Primary metabolites in serum of young male C57BL/6N mice

Serum was taken from male C57BL/6N mice younger than 15 months. They served as the young group in a cross-sectional study of physical function and metabolism across the mouse lifespan. Primary metabolites such as sugars, amino acids, organic acids and fatty acids were extracted and chemically derivatized, then measured by gas chromatography coupled to time-of-flight mass spectrometry.

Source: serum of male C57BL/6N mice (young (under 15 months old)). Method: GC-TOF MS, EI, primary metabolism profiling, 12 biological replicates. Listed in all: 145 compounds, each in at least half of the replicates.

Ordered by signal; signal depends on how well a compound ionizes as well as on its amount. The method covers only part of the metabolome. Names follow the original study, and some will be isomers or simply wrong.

- Glucose
- Urea
- Lactic acid
- Alanine
- Stearic acid
- Cholesterol
- Pyroglutamic acid
- Glycerol
- Valine
- Citric acid
- Tyrosine
- Tryptophan
- Leucine
- Glycine
- Serine
- Isoleucine
- Threonine
- myo-Inositol
- Phenylalanine
- Palmitic acid
- Mannose
- Lysine
- 1,5-Anhydroglucitol
- Phosphate
- Proline
- 3-Hydroxybutyric acid
- Xylose
- Hexose
- Methionine sulfoxide
- Glutamine
- Pelargonic acid
- Isothreonic acid
- Threonic acid
- Hexuronic acid
- 2-Hydroxybutyric acid
- Fucose
- Creatinine
- Malic acid
- Taurine
- Ethanolamine
- Succinic acid
- Ornithine
- Fructose
- Glutamic acid
- Histidine
- Asparagine
- MG 18:1
- Sorbitol
- Lauric acid
- N-Methylalanine
- N-Acetylglutamic acid
- trans-4-Hydroxyproline
- Glycolic acid
- Benzoic acid
- Diglycerol
- Fumaric acid
- Uric acid
- Allantoic acid
- Linoleic acid
- Ribonic acid
- Arabinose
- Ribose
- Heptadecanoic acid
- Uridine
- Aminomalonic acid
- Oleic acid
- Indole-3-lactic acid
- Arachidonic acid
- Arachidic acid
- Glycerol 3-phosphate
- Pseudouridine
- Parabanic acid
- Arabitol
- Lyxose
- Indole-3-acetic acid
- beta-Sitosterol
- Glyceric acid
- Lactamide
- Aspartic acid
- alpha-Tocopherol
- Erythritol
- Isocitric acid
- Gluconic acid
- Dodecanol
- Cystine
- Pyrophosphate
- Galactonic acid
- Phenylethylamine
- N-Acetylornithine
- Behenic acid
- 3-(4-Hydroxyphenyl)propionic acid
- Xylitol
- Hydrocinnamic acid
- Myristic acid
- Glucoheptulose
- Inosine
- Oxalic acid
- Uracil
- Pinitol
- Hexitol
- Thymidine
- Biuret
- Citrulline
- Glucaric acid
- Glycerol 3-galactoside
- Capric acid
- Nicotinamide
- 4-Hydroxybenzoic acid
- Thymine
- 4-Hydroxyphenylacetic acid
- AMP
- Dihydrocholesterol
- 2-Hydroxyglutaric acid
- Adipic acid
- Trehalose
- Sucrose
- N-Acetyltryptophan
- Indoxyl sulfate
- Gluconic acid lactone
- 2-Deoxytetronic acid
- 2-Aminoadipic acid
- MG 16:0
- Palmitoleic acid
- 3,6-Anhydrogalactose
- Adenosine
- N-Acetylgalactosamine
- Hypoxanthine
- Batyl alcohol
- Aconitic acid
- 3-Ureidopropionic acid
- Pantothenic acid
- MG 18:0
- Glutaric acid
- Raffinose
- N-Acetylhexosamine
- Threitol or Erythritol
- Phosphoethanolamine
- Xanthine
- N-Acetylmannosamine
- UDP-N-acetylglucosamine
- Octadecanol
- 2,3-Dihydroxybutanoic acid
- 4-Hydroxyhippuric acid
- Ketohexose
- Cholic acid

Glucose, urea and lactate lead the list, followed by alanine, stearic acid and cholesterol, as expected for circulating fuels, nitrogen carriers and lipids. Signal depends on how well each compound derivatizes and ionizes, so it is only a rough guide to relative amounts between different metabolites. Saturated fatty acids such as stearic and palmitic acid can be partly picked up from plasticware in this kind of analysis.